**P0402A09.2 (Small ribosomal subunit protein uS7c), Oryza sativa**

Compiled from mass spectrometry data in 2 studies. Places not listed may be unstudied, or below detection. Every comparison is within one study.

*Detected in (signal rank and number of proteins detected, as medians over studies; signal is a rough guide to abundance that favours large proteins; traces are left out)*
* shoot — rank 340 of 4300 (1 study)
* seedling — rank 340 of 4200 (1 study)
* shoot (Oryza sativa with Rhizoctonia solani) — rank 370 of 4300 (1 study)

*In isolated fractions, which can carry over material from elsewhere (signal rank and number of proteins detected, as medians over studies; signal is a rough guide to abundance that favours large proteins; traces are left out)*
* shoot, extracellular vesicles — rank 52 of 3900 (1 study)
* shoot, extracellular vesicles (Oryza sativa with Rhizoctonia solani) — rank 55 of 3300 (1 study)